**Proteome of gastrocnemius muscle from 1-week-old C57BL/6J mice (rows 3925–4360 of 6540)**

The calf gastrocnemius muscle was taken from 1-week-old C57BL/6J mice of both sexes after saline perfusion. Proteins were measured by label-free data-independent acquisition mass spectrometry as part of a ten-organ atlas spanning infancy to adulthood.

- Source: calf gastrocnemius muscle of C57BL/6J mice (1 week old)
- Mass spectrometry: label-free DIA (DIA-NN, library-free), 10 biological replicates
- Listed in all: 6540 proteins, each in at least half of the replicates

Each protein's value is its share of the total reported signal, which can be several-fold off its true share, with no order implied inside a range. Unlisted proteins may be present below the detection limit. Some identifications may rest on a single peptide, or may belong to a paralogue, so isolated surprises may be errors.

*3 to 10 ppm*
- Aacs
- Acad10
- Acbd6
- Acot3
- Acot8
- Acsf3
- Actr1b
- Ahsa2
- Ahsp
- Aida
- Akap11
- Akap13
- Akap9
- Aldh16a1
- Aldh5a1
- Alpk3
- Anapc1
- Ankrd46
- Anks1a
- Araf
- Arid1b
- Armc6
- Arsa
- Arvcf
- Asap3
- Atg7
- Atg9a
- Atpaf1
- Azgp1
- B4galt1
- Bag5
- Bcat1
- Bche
- Bckdhb
- Bcl10
- Bet1l
- Bloc1s1
- Bloc1s4
- Bnip2
- Bod1l
- Borcs5
- Bri3bp
- Calca
- Calcoco1
- Casp6
- Cc2d1b
- Ccdc102a
- Ccdc167
- Ccdc51
- Ccdc91
- Cdc73
- Cdh11
- Cdkn2aip
- Cdkn2aipnl
- Cds2
- Chil3
- Ciao1
- Cic
- Cks1b
- Clec3a
- Clgn
- Clspn
- Cma1
- Cnnm3
- Cnst
- COA4
- Coa5
- Cobll1
- Cog5
- Cog7
- Commd1
- Commd4
- Commd8
- Comp
- Cops7b
- Cpe
- Cpsf3
- Cryl1
- Csnk1d
- Cstf3
- Ctbp2
- Ctbs
- Ctdp1
- Ctdsp1
- Ctsf
- Ctsk
- Ctsl
- Cttnbp2nl
- Dctn4
- Dcun1d2
- Dcun1d5
- Dhcr7
- Dhx29
- Dhx30
- Dis3l
- Dmac2l
- Dmpk
- Dnaaf10
- Dnajb2
- Dnajb5
- Dnajc17
- Dsc1
- Dvl3
- Dynlt3
- Dyrk1a
- Ece1
- Ecsit
- Eed
- Eef1akmt1
- Efl1
- Efnb1
- Eif2b1
- Eif2b2
- Eif4enif1
- Emp3
- Engase
- Enoph1
- Enpp4
- Epb41
- Epb41l1
- Epm2a
- Ermp1
- Exoc4
- Exoc8
- Exosc10
- Exosc9
- F12
- Fahd2a
- Fam241a
- Fam3a
- Fam89b
- Fap
- Fbxo22
- Fbxw8
- Fem1aa
- Fgd2
- Fkbp5
- Flad1
- Fn3krp
- Fntb
- Frg1
- Ftsj3
- Fv4
- Fyttd1
- Galnt17
- Gatad2a
- Gemin5
- Gga3
- Gipc1
- Gmds
- Gmeb2
- Gmpr2
- Gnpnat1
- Golga7
- Golph3
- Golph3l
- Gpatch8
- Gpcpd1
- Gpkow
- Gpr4
- Gstm4
- Gtf2b
- Gtf2e1
- Gtf2f1
- Gucy1a1
- Gucy1b1
- H2-Oa
- Hacd3
- Heatr3
- Hemk2
- Herc4
- Hmg20a
- Hs1bp3
- Hscb
- Icam1
- Ift22
- Igf2bp3
- Igkv1-135
- Il1rap
- Ilvbl
- Iqgap2
- Iqsec1
- Itpr1
- Ivns1abp
- Jup
- Kcmf1
- Kctd12b
- Kif13b
- Kif19
- Kpna2
- Krt14
- Krt222
- Krt6a
- Ksr1
- L1cam
- L3hypdh
- Lactb
- Lclat1
- Lonp2
- Loxl1
- Lrba
- Lsp1
- Ltf
- Ltn1
- Ly6a
- Man1a1
- Man2a2
- Map4k5
- Marchf5
- Mark2
- Me2
- Med15
- Med30
- Med9
- Mef2d
- Mettl26
- Mettl3
- Mkrn2
- Mlf2
- Mms19
- Mpo
- Mrpl27
- Mrps17
- Mrps21
- Mrps33
- Mtfp1
- Mtmr3
- Mtor
- Muc4
- Myl10
- Naa20
- Naa30
- Nbas
- Ncbp1
- Ncoa5
- Ncs1
- Ndufaf1
- Nelfb
- Nelfcd
- Nol9
- Nox3
- Nrp1
- Nudcd3
- Nudt7
- Numbl
- Nup133
- Nup160
- Nup37
- Nup43
- Ociad2
- Ogfod3
- Olr1
- Optn
- Oxnad1
- Oxr1
- Oxsm
- Pacs1
- Pcdh7
- Pcyt2
- Pde2a
- Pds5a
- Pdxk
- Pelo
- Pes1
- Pggt1b
- Pgpep1
- Phactr2
- Phactr4
- Phc2
- Pigw
- Pih1d1
- Pip4k2a
- Pip5k1c
- Pkn2
- Plac9
- Plcb3
- Plvap
- Pmvk
- Pnisr
- Poglut2
- Poldip3
- Ppp2cb
- Ppp2r5e
- Ppp4c
- Pptc7
- Prkca
- Prkg1
- Procr
- Prpf38b
- Prpf4
- Psph
- Pstpip2
- Pter
- Ptprd
- Pum2
- Pus7
- Pwp1
- Pycr1
- Q8VE95 UPF0598 protein C8orf82 homolog
- Q8WUR0 Protein C19orf12 homolog
- Q9D7E4 UPF0449 protein C19orf25 homolog
- Qrich1
- Rab23
- Rab31
- Rab34
- Rab4b
- Rab8b
- Rabgef1
- Rabl6
- Rac2
- Rai14
- Rapgef1
- Rbm27
- Rbm5
- Rbm6
- Rela
- Rmdn3
- Rnf114
- Rnf123
- Rnf14
- Rnf2
- Rnf214
- Rpp25l
- Rprd1a
- Rrp15
- Rrs1
- Rtf1
- Rtl1
- Sacs
- Sars2
- Sash1
- Scaf11
- Scamp3
- Scyl1
- Sdc1
- Sdhaf2
- Seh1l
- Selenos
- Sema3c
- Septin4
- Serinc1
- Serpinb8
- Sfxn1
- Sh2b1
- Sh3pxd2a
- Shank3
- Shc1
- Shq1
- Shroom3
- Sigmar1
- Sike1
- Sin3a
- Skic2
- Slc25a10
- Slc38a4
- Slc4a1
- Slc9a6
- Smc4
- Smpd2
- Snap47
- Snca
- Snf8
- Spast
- Specc1l
- Spg21
- Spta1
- Sptlc2
- Sqor
- Src
- Srpk3
- Stag1
- Stk26
- Stx16
- Sumo3
- Supv3l1
- Surf6
- Susd1
- Tango2
- Tatdn1
- Tbc1d22a
- Tbcd
- Tbl1x
- Tex52
- Tfcp2
- Thoc1
- Thoc7
- Tigar
- Timm29
- Tjp2
- Tle3
- Tm6sf1
- Tmcc1
- Tmem165
- Tmem245
- Tmem87a
- Tnfaip8
- Tp53bp1
- Trappc1
- Trim16
- Trio
- Tsc22d2
- Tsen34
- Tstd3
- Txndc15
- Ube4a
- Ubxn4
- Uck1
- Unc119b
- Uprt
- Uqcc4
- Usp8
- Vps13c
- Vps36
- Vps37c
- Vwa1
- Washc2
- Wdr12
- Wdr37
- Wdr43
- Wdr44
- Wdr45b
- Wtap
- Xpo4
- Xpo5
- Xrcc6
- Yars2
- Yipf4
- Yme1l1
- Yy1
- Zc3h11a
- Zc3h14
- Zfpl1
- Zfr
- Zkscan3
- Zmat2
- Znf326